## HPGDS – Hematopoietic prostaglandin D synthase in Gallus gallus [O73888]

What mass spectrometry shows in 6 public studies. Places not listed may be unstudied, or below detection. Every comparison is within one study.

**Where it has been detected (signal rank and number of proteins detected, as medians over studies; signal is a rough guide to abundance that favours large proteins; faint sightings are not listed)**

* DF-1 cells (Gallus gallus with Infectious bursal disease virus): no. 180 of 2900 (1 study)
* DF-1 cells: no. 270 of 2800 (1 study)
* embryonic fibroblasts: no. 280 of 2300 (1 study)
* liver: no. 410 of 3300 (2 studies, 290 to 530)
* blood plasma: no. 300 of 660 (1 study)

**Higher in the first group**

* ALV-J infection (7 dpi) vs uninfected control — liver of chickens — 1.7x (n=4)

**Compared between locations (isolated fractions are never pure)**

* migrasomes (collagen) vs cell body — Gallus gallus embryo cells — 2.9x lower (n=3)
* migrasomes (trypsin) vs cell body — Gallus gallus embryo cells — 3.2x lower (n=2)